## Bos taurus CMPK1, UMP-CMP kinase

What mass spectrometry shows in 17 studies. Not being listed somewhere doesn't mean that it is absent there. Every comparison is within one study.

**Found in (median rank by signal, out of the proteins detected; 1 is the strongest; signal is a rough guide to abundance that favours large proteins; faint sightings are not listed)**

submandibular gland — #96 of 3100 (1 study)
granulosa cells — #660 of 4100 (1 study)
vitreous humor — #370 of 1200 (1 study)
rumen epithelium — #660 of 3000 (1 study)
anterior pituitary — #750 of 3800 (1 study)
kidney — #900 of 5200 (1 study)
milk somatic cells — #520 of 1500 (1 study)
corpus luteum — #600 of 1700 (1 study)
cerebral cortex — #530 of 1200 (1 study)
rumen wall — #370 of 560 (1 study)
liver — #470 of 720 (1 study)
testis — #1200 of 4400 (1 study)
endometrial epithelial cells — #810 of 1700 (1 study)
arcuate nucleus — #1400 of 4300 (1 study)
MDBK cells — #1300 of 3100 (1 study)
MDBK cells (Bos taurus with Caprine alphaherpesvirus 1) — #1300 of 3100 (1 study)
cumulus cells — #1400 of 2100 (1 study)
sperm — #1600 of 2500 (1 study)
myoblasts — #2900 of 4800 (1 study)